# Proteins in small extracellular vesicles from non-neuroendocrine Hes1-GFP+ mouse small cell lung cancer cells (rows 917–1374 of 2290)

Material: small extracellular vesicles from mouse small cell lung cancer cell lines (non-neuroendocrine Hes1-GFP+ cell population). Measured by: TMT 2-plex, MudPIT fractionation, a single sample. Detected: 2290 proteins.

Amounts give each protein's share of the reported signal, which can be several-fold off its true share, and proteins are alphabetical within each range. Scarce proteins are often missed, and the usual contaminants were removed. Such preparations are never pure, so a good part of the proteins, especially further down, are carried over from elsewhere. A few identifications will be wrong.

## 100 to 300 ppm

| gene | protein name |
| --- | --- |
| Aarsd1 | Alanyl-tRNA editing protein Aarsd1 |
| Abcf2 | ATP-binding cassette sub-family F member 2 |
| Afdn | Afadin |
| Aimp2 | Aminoacyl tRNA synthase complex-interacting multifunctional protein 2 |
| Apeh | Acylamino-acid-releasing enzyme |
| Ass1 | Argininosuccinate synthase |
| Bag6 | Large proline-rich protein BAG6 |
| Blvra | Biliverdin reductase A |
| Camk2d | Calcium/calmodulin-dependent protein kinase type II subunit delta |
| Cat | Catalase |
| Ccdc80 | Coiled-coil domain-containing protein 80 |
| Cd44 | CD44 antigen |
| Cd82 | CD82 antigen |
| Cdh1 | Cadherin-1 |
| Clic4 | Chloride intracellular channel protein 4 |
| Cnot9 | CCR4-NOT transcription complex subunit 9 |
| Cope | Coatomer subunit epsilon |
| Cops5 | COP9 signalosome complex subunit 5 |
| Cops7b | COP9 signalosome complex subunit 7b |
| Csnk1d | Casein kinase I isoform delta |
| Ctsw | Cathepsin W |
| Cul7 | Cullin-7 |
| Ddx19a | ATP-dependent RNA helicase DDX19A |
| Dera | Deoxyribose-phosphate aldolase |
| Dhfr | Dihydrofolate reductase |
| Dlst | Dihydrolipoyllysine-residue succinyltransferase component of 2-oxoglutarate dehydrogenase complex, mitochondrial |
| Dnajc8 | DnaJ homolog subfamily C member 8 |
| Dock9 | Dedicator of cytokinesis protein 9 |
| Edil3 | EGF-like repeat and discoidin I-like domain-containing protein 3 |
| Eif4a2 | Eukaryotic initiation factor 4A-II |
| Elp3 | Elongator complex protein 3 |
| Ep400 | E1A-binding protein p400 |
| Fat4 | Protocadherin Fat 4 |
| Fbl | rRNA 2'-O-methyltransferase fibrillarin |
| Fbn2 | Fibrillin-2 |
| Glul | Glutamine synthetase |
| Gns | N-acetylglucosamine-6-sulfatase |
| Grn | Progranulin |
| Gtf2i | General transcription factor II-I |
| Gusb | Beta-glucuronidase |
| Hectd1 | E3 ubiquitin-protein ligase HECTD1 |
| Herc2 | E3 ubiquitin-protein ligase HERC2 |
| Htt | Huntingtin |
| Ipo11 | Importin-11 |
| Ipo4 | Importin-4 |
| Isy1 | Pre-mRNA-splicing factor ISY1 homolog |
| Itgav | Integrin alpha-V |
| Itm2b | Integral membrane protein 2B |
| Kif1a | Kinesin-like protein KIF1A |
| Kif5c | Kinesin heavy chain isoform 5C |
| Kit | Mast/stem cell growth factor receptor Kit |
| Lig1 | DNA ligase 1 |
| Lipg | Endothelial lipase |
| Luc7l | Putative RNA-binding protein Luc7-like 1 |
| Lyar | Cell growth-regulating nucleolar protein |
| Map3k15 | Mitogen-activated protein kinase kinase kinase 15 |
| Mapre1 | Microtubule-associated protein RP/EB family member 1 |
| Mrto4 | mRNA turnover protein 4 homolog |
| Nap1l4 | Nucleosome assembly protein 1-like 4 |
| Nedd4 | E3 ubiquitin-protein ligase NEDD4 |
| Nolc1 | Nucleolar and coiled-body phosphoprotein 1 |
| Nploc4 | Nuclear protein localization protein 4 homolog |
| Olfml3 | Olfactomedin-like protein 3 |
| Otub1 | Ubiquitin thioesterase OTUB1 |
| Pals2 | Protein PALS2 |
| Pcbp1 | Poly(rC)-binding protein 1 |
| Pck2 | Phosphoenolpyruvate carboxykinase [GTP], mitochondrial |
| Pepd | Xaa-Pro dipeptidase |
| Pfdn2 | Prefoldin subunit 2 |
| Pfkp | ATP-dependent 6-phosphofructokinase, platelet type |
| Plscr3 | Phospholipid scramblase 3 |
| Pltp | Phospholipid transfer protein |
| Postn | Periostin |
| Ppie | Peptidyl-prolyl cis-trans isomerase E |
| Ppp6r3 | Serine/threonine-protein phosphatase 6 regulatory subunit 3 |
| Prkar1a | cAMP-dependent protein kinase type I-alpha regulatory subunit |
| Prpf39 | Pre-mRNA-processing factor 39 |
| Prpf4 | U4/U6 small nuclear ribonucleoprotein Prp4 |
| Psme4 | Proteasome activator complex subunit 4 |
| Ptprf | Receptor-type tyrosine-protein phosphatase F |
| Pura | Transcriptional activator protein Pur-alpha |
| Rbm25 | RNA-binding protein 25 |
| Rbm39 | RNA-binding protein 39 |
| Reln | Reelin |
| Rfc3 | Replication factor C subunit 3 |
| Rpl14 | Large ribosomal subunit protein eL14 |
| Rpl22 | Large ribosomal subunit protein eL22 |
| Rpl24 | Large ribosomal subunit protein eL24 |
| Rpl31 | Large ribosomal subunit protein eL31 |
| Rpl32 | Large ribosomal subunit protein eL32 |
| Rps17 | Small ribosomal subunit protein eS17 |
| Rps26 | Small ribosomal subunit protein eS26 |
| Sema3e | Semaphorin-3E |
| Serinc1 | Serine incorporator 1 |
| Skp1 | S-phase kinase-associated protein 1 |
| Slc7a5 | Large neutral amino acids transporter small subunit 1 |
| Snap25 | Synaptosomal-associated protein 25 |
| Srgap2 | SLIT-ROBO Rho GTPase-activating protein 2 |
| Srrm1 | Serine/arginine repetitive matrix protein 1 |
| Ssb | Lupus La protein homolog |
| Stmn1 | Stathmin |
| Syt1 | Synaptotagmin-1 |
| Tbcd | Tubulin-specific chaperone D |
| Thrap3 | Thyroid hormone receptor-associated protein 3 |
| Tln2 | Talin-2 |
| Tnfrsf11b | Tumor necrosis factor receptor superfamily member 11B |
| Tra2a | Transformer-2 protein homolog alpha |
| Usp10 | Ubiquitin carboxyl-terminal hydrolase 10 |
| Usp47 | Ubiquitin carboxyl-terminal hydrolase 47 |
| Utp25 | U3 small nucleolar RNA-associated protein 25 homolog |
| Wdr11 | WD repeat-containing protein 11 |
| Wdr26 | WD repeat-containing protein 26 |
| Wdr48 | WD repeat-containing protein 48 |
| Wdr82 | WD repeat-containing protein 82 |
| Xpot | Exportin-T |
| Zw10 | Centromere/kinetochore protein zw10 homolog |

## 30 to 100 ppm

| symbol | description |
| --- | --- |
| Aacs | Acetoacetyl-CoA synthetase |
| Abi1 | Abl interactor 1 |
| Abr | Active breakpoint cluster region-related protein |
| Acadl | Long-chain specific acyl-CoA dehydrogenase, mitochondrial |
| Acan | Aggrecan core protein |
| Acot7 | Cytosolic acyl coenzyme A thioester hydrolase |
| Add1 | Alpha-adducin |
| Adgrl2 | Adhesion G protein-coupled receptor L2 |
| Adgrl3 | Adhesion G protein-coupled receptor L3 |
| Adprh | ADP-ribosylhydrolase ARH1 |
| Ahcyl1 | S-adenosylhomocysteine hydrolase-like protein 1 |
| Ahsa1 | Activator of 90 kDa heat shock protein ATPase homolog 1 |
| Aimp1 | Aminoacyl tRNA synthase complex-interacting multifunctional protein 1 |
| Akr1a1 | Aldo-keto reductase family 1 member A1 |
| Alad | Delta-aminolevulinic acid dehydratase |
| Aldh9a1 | 4-trimethylaminobutyraldehyde dehydrogenase |
| Anapc2 | Anaphase-promoting complex subunit 2 |
| Anapc4 | Anaphase-promoting complex subunit 4 |
| Anapc5 | Anaphase-promoting complex subunit 5 |
| Angptl2 | Angiopoietin-related protein 2 |
| Ankrd28 | Serine/threonine-protein phosphatase 6 regulatory ankyrin repeat subunit A |
| Anpep | Aminopeptidase N |
| Ap1s1 | AP-1 complex subunit sigma-1A |
| Ap3b2 | AP-3 complex subunit beta-2 |
| Api5 | Apoptosis inhibitor 5 |
| Aqr | RNA helicase aquarius |
| Arf4 | ADP-ribosylation factor 4 |
| Arfgef1 | Brefeldin A-inhibited guanine nucleotide-exchange protein 1 |
| Arhgef1 | Rho guanine nucleotide exchange factor 1 |
| Armc8 | Armadillo repeat-containing protein 8 |
| Arpc5l | Actin-related protein 2/3 complex subunit 5-like protein |
| Arvcf | Splicing regulator ARVCF |
| Ash2l | Set1/Ash2 histone methyltransferase complex subunit ASH2 |
| Atp1b3 | Sodium/potassium-transporting ATPase subunit beta-3 |
| Atp2b1 | Plasma membrane calcium-transporting ATPase 1 |
| Atp5f1c | ATP synthase F(1) complex subunit gamma, mitochondrial |
| Atp6v1c1 | V-type proton ATPase subunit C 1 |
| Atp8a1 | Phospholipid-transporting ATPase IA |
| Atrn | Attractin |
| Bcat1 | Branched-chain-amino-acid aminotransferase, cytosolic |
| Cab39 | Calcium-binding protein 39 |
| Cant1 | Soluble calcium-activated nucleotidase 1 |
| Canx | Calnexin |
| Ccar1 | Cell division cycle and apoptosis regulator protein 1 |
| Cd2ap | CD2-associated protein |
| Cdh2 | Cadherin-2 |
| Chmp6 | Charged multivesicular body protein 6 |
| Clca3a1 | Calcium-activated chloride channel regulator 3A-1 |
| Cldn3 | Claudin-3 |
| Clip1 | CAP-Gly domain-containing linker protein 1 |
| Clstn3 | Calsyntenin-3 |
| Cog7 | Conserved oligomeric Golgi complex subunit 7 |
| Col16a1 | Collagen alpha-1(XVI) chain |
| Cops6 | COP9 signalosome complex subunit 6 |
| Coro1b | Coronin-1B |
| Coro1c | Coronin-1C |
| Cpne8 | Copine-8 |
| Crnkl1 | Crooked neck-like protein 1 |
| Ctnna2 | Catenin alpha-2 |
| Ctps2 | CTP synthase 2 |
| Ctr9 | RNA polymerase-associated protein CTR9 homolog |
| Ctsa | Lysosomal protective protein |
| Cttn | Src substrate cortactin |
| Cul2 | Cullin-2 |
| Cxadr | Coxsackievirus and adenovirus receptor homolog |
| Cyrib | CYFIP-related Rac1 interactor B |
| Dag1 | Dystroglycan 1 |
| Dcaf1 | DDB1- and CUL4-associated factor 1 |
| Dctn4 | Dynactin subunit 4 |
| Dhx29 | ATP-dependent RNA helicase DHX29 |
| Dld | Dihydrolipoyl dehydrogenase, mitochondrial |
| Dnaaf10 | Dynein axonemal assembly factor 10 |
| Dnajb6 | DnaJ homolog subfamily B member 6 |
| Dnm1l | Dynamin-1-like protein |
| Dpp9 | Dipeptidyl peptidase 9 |
| Drg1 | Developmentally-regulated GTP-binding protein 1 |
| Eef1e1 | Eukaryotic translation elongation factor 1 epsilon-1 |
| Efnb2 | Ephrin-B2 |
| Eif2a | Eukaryotic translation initiation factor 2A |
| Eif4e | Eukaryotic translation initiation factor 4E |
| Eif4g2 | Eukaryotic translation initiation factor 4 gamma 2 |
| Eif4h | Eukaryotic translation initiation factor 4H |
| Eif5 | Eukaryotic translation initiation factor 5 |
| Elavl4 | ELAV-like protein 4 |
| Emb | Embigin |
| Eno3 | Beta-enolase |
| Epb41 | Protein 4.1 |
| Epb41l3 | Band 4.1-like protein 3 |
| Epha2 | Ephrin type-A receptor 2 |
| Eps15l1 | Epidermal growth factor receptor substrate 15-like 1 |
| Ewsr1 | RNA-binding protein EWS |
| Exoc1 | Exocyst complex component 1 |
| Exoc3 | Exocyst complex component 3 |
| Exoc4 | Exocyst complex component 4 |
| Exoc7 | Exocyst complex component 7 |
| Exosc10 | Exosome complex component 10 |
| F11r | Junctional adhesion molecule A |
| Fabp5 | Fatty acid-binding protein 5 |
| Fam91a1 | Protein FAM91A1 |
| Fam98b | Protein FAM98B |
| Fbln5 | Fibulin-5 |
| Fbxo22 | F-box only protein 22 |
| Fcsk | L-fucose kinase |
| Flot2 | Flotillin-2 |
| Focad | Focadhesin |
| Fxr1 | RNA-binding protein FXR1 |
| Fyn | Tyrosine-protein kinase Fyn |
| G6pdx | Glucose-6-phosphate 1-dehydrogenase X |
| Galns | N-acetylgalactosamine-6-sulfatase |
| Gclc | Glutamate--cysteine ligase catalytic subunit |
| Glrx3 | Glutaredoxin-3 |
| Gna11 | Guanine nucleotide-binding protein subunit alpha-11 |
| Gna13 | Guanine nucleotide-binding protein subunit alpha-13 |
| Gnai3 | Guanine nucleotide-binding protein G(i) subunit alpha-3 |
| Gnao1 | Guanine nucleotide-binding protein G(o) subunit alpha |
| Gnaq | Guanine nucleotide-binding protein G(q) subunit alpha |
| Gnb2 | Guanine nucleotide-binding protein G(I)/G(S)/G(T) subunit beta-2 |
| Grb2 | Growth factor receptor-bound protein 2 |
| Gss | Glutathione synthetase |
| Gtpbp4 | GTP-binding protein 4 |
| H2-D1 | H-2 class I histocompatibility antigen, D-B alpha chain |
| Hat1 | Histone acetyltransferase type B catalytic subunit |
| Hgs | Hepatocyte growth factor-regulated tyrosine kinase substrate |
| Hmga1 | High mobility group protein HMG-I/HMG-Y |
| Hnrnpa0 | Heterogeneous nuclear ribonucleoprotein A0 |
| Hnrnpul1 | Heterogeneous nuclear ribonucleoprotein U-like protein 1 |
| Hs3st3a1 | Heparan sulfate glucosamine 3-O-sulfotransferase 3A1 |
| Hspa13 | Heat shock 70 kDa protein 13 |
| Hspa14 | Heat shock 70 kDa protein 14 |
| Hypk | Huntingtin-interacting protein K |
| Ifnar2 | Interferon alpha/beta receptor 2 |
| Ilf2 | Interleukin enhancer-binding factor 2 |
| Impa1 | Inositol monophosphatase 1 |
| Impdh1 | Inosine-5'-monophosphate dehydrogenase 1 |
| Isoc1 | Isochorismatase domain-containing protein 1 |
| Ist1 | IST1 homolog |
| Isyna1 | Inositol-3-phosphate synthase 1 |
| Itga4 | Integrin alpha-4 |
| Kdm1a | Lysine-specific histone demethylase 1A |
| Kif2a | Kinesin-like protein KIF2A |
| Klc2 | Kinesin light chain 2 |
| Kpna1 | Importin subunit alpha-5 |
| Kpna2 | Importin subunit alpha-1 |
| Krt18 | Keratin, type I cytoskeletal 18 |
| Ktn1 | Kinectin |
| Larp7 | La-related protein 7 |
| Leo1 | RNA polymerase-associated protein LEO1 |
| Lfng | Beta-1,3-N-acetylglucosaminyltransferase lunatic fringe |
| Lgi1 | Leucine-rich glioma-inactivated protein 1 |
| Lin7c | Protein lin-7 homolog C |
| Lnpep | Leucyl-cystinyl aminopeptidase |
| Lrrc40 | Leucine-rich repeat-containing protein 40 |
| Lsr | Lipolysis-stimulated lipoprotein receptor |
| M6pr | Cation-dependent mannose-6-phosphate receptor |
| Mad1l1 | Mitotic spindle assembly checkpoint protein MAD1 |
| Maea | E3 ubiquitin-protein transferase MAEA |
| Man2c1 | Alpha-mannosidase 2C1 |
| Map1b | Microtubule-associated protein 1B |
| Mapk3 | Mitogen-activated protein kinase 3 |
| Mcmbp | Mini-chromosome maintenance complex-binding protein |
| Me2 | NAD-dependent malic enzyme, mitochondrial |
| Memo1 | Protein MEMO1 |
| Metap2 | Methionine aminopeptidase 2 |
| Mon2 | Protein MON2 homolog |
| Mov10 | Putative helicase MOV-10 |
| Mpzl1 | Myelin protein zero-like protein 1 |
| Mri1 | Methylthioribose-1-phosphate isomerase |
| Mrpl21 | Large ribosomal subunit protein bL21m |
| Myg1 | MYG1 exonuclease |
| Nampt | Nicotinamide phosphoribosyltransferase |
| Nans | N-acetylneuraminate-9-phosphate synthase |
| Ncbp2 | Nuclear cap-binding protein subunit 2 |
| Ncoa5 | Nuclear receptor coactivator 5 |
| Ndfip1 | NEDD4 family-interacting protein 1 |
| Nfib | Nuclear factor 1 B-type |
| Nle1 | Notchless protein homolog 1 |
| Nop58 | Nucleolar protein 58 |
| Nt5e | 5'-nucleotidase |
| Ntn4 | Netrin-4 |
| Nudt2 | Bis(5'-nucleosyl)-tetraphosphatase [asymmetrical] |
| Nxf1 | Nuclear RNA export factor 1 |
| Oaf | Out at first protein homolog |
| Obsl1 | Obscurin-like protein 1 |
| Osgep | tRNA N6-adenosine threonylcarbamoyltransferase |
| P4ha1 | Prolyl 4-hydroxylase subunit alpha-1 |
| Pacsin3 | Protein kinase C and casein kinase II substrate protein 3 |
| Paf1 | RNA polymerase II-associated factor 1 homolog |
| Pak1ip1 | p21-activated protein kinase-interacting protein 1 |
| Papola | Poly(A) polymerase alpha |
| Pbdc1 | Protein PBDC1 |
| Pcna | Proliferating cell nuclear antigen |
| Pdcd4 | Programmed cell death protein 4 |
| Pdha1 | Pyruvate dehydrogenase E1 component subunit alpha, somatic form, mitochondrial |
| Pdia6 | Protein disulfide-isomerase A6 |
| Pds5b | Sister chromatid cohesion protein PDS5 homolog B |
| Pgm1 | Phosphoglucomutase-1 |
| Pgm2 | Phosphopentomutase |
| Pgp | Glycerol-3-phosphate phosphatase |
| Phyhipl | Phytanoyl-CoA hydroxylase-interacting protein-like |
| Plat | Tissue-type plasminogen activator |
| Plau | Urokinase-type plasminogen activator |
| Plcg1 | 1-phosphatidylinositol 4,5-bisphosphate phosphodiesterase gamma-1 |
| Plcg2 | 1-phosphatidylinositol 4,5-bisphosphate phosphodiesterase gamma-2 |
| Plod2 | Procollagen-lysine,2-oxoglutarate 5-dioxygenase 2 |
| Plxna2 | Plexin-A2 |
| Pnn | Pinin |
| Pola2 | DNA polymerase alpha subunit B |
| Polr1a | DNA-directed RNA polymerase I subunit RPA1 |
| Polr1b | DNA-directed RNA polymerase I subunit RPA2 |
| Polr2e | DNA-directed RNA polymerases I, II, and III subunit RPABC1 |
| Polr2h | DNA-directed RNA polymerases I, II, and III subunit RPABC3 |
| Polr3b | DNA-directed RNA polymerase III subunit RPC2 |
| Ppil1 | Peptidyl-prolyl cis-trans isomerase-like 1 |
| Ppp1cb | Serine/threonine-protein phosphatase PP1-beta catalytic subunit |
| Ppp1cc | Serine/threonine-protein phosphatase PP1-gamma catalytic subunit |
| Ppp1r8 | Nuclear inhibitor of protein phosphatase 1 |
| Ppp2r2d | Serine/threonine-protein phosphatase 2A 55 kDa regulatory subunit B delta isoform |
| Ppp4r3a | Serine/threonine-protein phosphatase 4 regulatory subunit 3A |
| Ppwd1 | Peptidylprolyl isomerase domain and WD repeat-containing protein 1 |
| Prdx6 | Peroxiredoxin-6 |
| Prim2 | DNA primase large subunit |
| Prkag1 | 5'-AMP-activated protein kinase subunit gamma-1 |
| Prom1 | Prominin-1 |
| Prpf40a | Pre-mRNA-processing factor 40 homolog A |
| Prss23 | Serine protease 23 |
| Psme1 | Proteasome activator complex subunit 1 |
| Psme2 | Proteasome activator complex subunit 2 |
| Ptges3 | Prostaglandin E synthase 3 |
| Ptprs | Receptor-type tyrosine-protein phosphatase S |
| Ptx3 | Pentraxin-related protein PTX3 |
| Pus7 | Pseudouridylate synthase 7 homolog |
| Pwp1 | Periodic tryptophan protein 1 homolog |
| Pycr3 | Pyrroline-5-carboxylate reductase 3 |
| Q9D937 | Uncharacterized protein C11orf98 homolog |
| Rab10 | Ras-related protein Rab-10 |
| Rab14 | Ras-related protein Rab-14 |
| Rab23 | Ras-related protein Rab-23 |
| Rab2a | Ras-related protein Rab-2A |
| Rab35 | Ras-related protein Rab-35 |
| Rab7a | Ras-related protein Rab-7a |
| Rabggta | Geranylgeranyl transferase type-2 subunit alpha |
| Rad21 | Double-strand-break repair protein rad21 homolog |
| Rala | Ras-related protein Ral-A |
| Ranbp2 | E3 SUMO-protein ligase RanBP2 |
| Rap2b | Ras-related protein Rap-2b |
| Rap2c | Ras-related protein Rap-2c |
| Rcc1 | Regulator of chromosome condensation |
| Rmnd5a | E3 ubiquitin-protein ligase RMND5A |
| Rnf20 | E3 ubiquitin-protein ligase BRE1A |
| Rpap1 | RNA polymerase II-associated protein 1 |
| Rpl21 | Large ribosomal subunit protein eL21 |
| Rpl23 | Large ribosomal subunit protein uL14 |
| Rpl27a | Large ribosomal subunit protein uL15 |
| Rragc | Ras-related GTP-binding protein C |
| Rras2 | Ras-related protein R-Ras2 |
| RTRAF | RNA transcription, translation and transport factor protein |
| S100a4 | Protein S100-A4 |
| Sae1 | SUMO-activating enzyme subunit 1 |
| Sbf1 | Myotubularin-related protein 5 |
| Scg3 | Secretogranin-3 |
| Scrib | Protein scribble homolog |
| Sdha | Succinate dehydrogenase [ubiquinone] flavoprotein subunit, mitochondrial |
| Sec23a | Protein transport protein Sec23A |
| Sf3a2 | Splicing factor 3A subunit 2 |
| Sf3b4 | Splicing factor 3B subunit 4 |
| Sf3b6 | Splicing factor 3B subunit 6 |
| Sgta | Small glutamine-rich tetratricopeptide repeat-containing protein alpha |
| Sin3a | Paired amphipathic helix protein Sin3a |
| Skic8 | Superkiller complex protein 8 |
| Slc12a2 | Solute carrier family 12 member 2 |
| Slc16a1 | Monocarboxylate transporter 1 |
| Slc1a4 | Neutral amino acid transporter A |
| Slc1a5 | Neutral amino acid transporter B(0) |
| Slc25a3 | Solute carrier family 25 member 3 |
| Slc2a1 | Solute carrier family 2, facilitated glucose transporter member 1 |
| Smarcb1 | SWI/SNF-related matrix-associated actin-dependent regulator of chromatin subfamily B member 1 |
| Smarcd2 | SWI/SNF-related matrix-associated actin-dependent regulator of chromatin subfamily D member 2 |
| Smc5 | Structural maintenance of chromosomes protein 5 |
| Smg1 | Serine/threonine-protein kinase SMG1 |
| Smpdl3b | Acid sphingomyelinase-like phosphodiesterase 3b |
| Snf8 | Vacuolar-sorting protein SNF8 |
| Snrnp40 | U5 small nuclear ribonucleoprotein 40 kDa protein |
| Snx2 | Sorting nexin-2 |
| Snx4 | Sorting nexin-4 |
| Snx5 | Sorting nexin-5 |
| Spock2 | Testican-2 |
| Spock3 | Testican-3 |
| Srek1 | Splicing regulatory glutamine/lysine-rich protein 1 |
| Srp54 | Signal recognition particle subunit SRP54 |
| Srp68 | Signal recognition particle subunit SRP68 |
| Srpk2 | SRSF protein kinase 2 |
| Srrm2 | Serine/arginine repetitive matrix protein 2 |
| Srsf10 | Serine/arginine-rich splicing factor 10 |
| Ssbp1 | Single-stranded DNA-binding protein, mitochondrial |
| Stag1 | Cohesin subunit SA-1 |
| Strn3 | Striatin-3 |
| Tars3 | Threonine--tRNA ligase 2, cytoplasmic |
| Tbcb | Tubulin-folding cofactor B |
| Tgfb3 | Transforming growth factor beta-3 proprotein |
| Thoc7 | THO complex subunit 7 homolog |
| Tjp2 | Tight junction protein 2 |
| Tmpo | Lamina-associated polypeptide 2, isoforms alpha/zeta |
| Tnpo3 | Transportin-3 |
| Trim33 | E3 ubiquitin-protein ligase TRIM33 |
| Tspan2 | Tetraspanin-2 |
| Ttll12 | Tubulin--tyrosine ligase-like protein 12 |
| Tuba4a | Tubulin alpha-4A chain |
| Tyms | Thymidylate synthase |
| U2af2 | Splicing factor U2AF 65 kDa subunit |
| Uba3 | NEDD8-activating enzyme E1 catalytic subunit |
| Ube2o | (E3-independent) E2 ubiquitin-conjugating enzyme UBE2O |
| Ube2v1 | Ubiquitin-conjugating enzyme E2 variant 1 |
| Ube3c | Ubiquitin-protein ligase E3C |
| Ubl4a | Ubiquitin-like protein 4A |
| Ubr1 | E3 ubiquitin-protein ligase UBR1 |
| Uchl1 | Ubiquitin carboxyl-terminal hydrolase isozyme L1 |
| Ugdh | UDP-glucose 6-dehydrogenase |
| Umps | Uridine 5'-monophosphate synthase |
| Unc45a | Protein unc-45 homolog A |
| Usp14 | Ubiquitin carboxyl-terminal hydrolase 14 |
| Vamp2 | Vesicle-associated membrane protein 2 |
| Vat1 | Synaptic vesicle membrane protein VAT-1 homolog |
| Vps26a | Vacuolar protein sorting-associated protein 26A |
| Vps26b | Vacuolar protein sorting-associated protein 26B |
| Vps33a | Vacuolar protein sorting-associated protein 33A |
| Vps36 | Vacuolar protein-sorting-associated protein 36 |
| Vps51 | Vacuolar protein sorting-associated protein 51 homolog |
| Vps52 | Vacuolar protein sorting-associated protein 52 homolog |
| Vps53 | Vacuolar protein sorting-associated protein 53 homolog |
| Vwa2 | von Willebrand factor A domain-containing protein 2 |
| Wasf2 | Actin-binding protein WASF2 |
| Wdhd1 | WD repeat and HMG-box DNA-binding protein 1 |
| Wdr3 | WD repeat-containing protein 3 |
| Wdr5 | WD repeat-containing protein 5 |
| Wdr6 | tRNA (34-2'-O)-methyltransferase regulator WDR6 |
| Wdr77 | Methylosome protein WDR77 |
| Wrnip1 | ATPase WRNIP1 |
| Xrn2 | 5'-3' exoribonuclease 2 |
| Ythdf1 | YTH domain-containing family protein 1 |
| Zc3h18 | Zinc finger CCCH domain-containing protein 18 |
| Znrd2 | Protein ZNRD2 |
| Zranb2 | Zinc finger Ran-binding domain-containing protein 2 |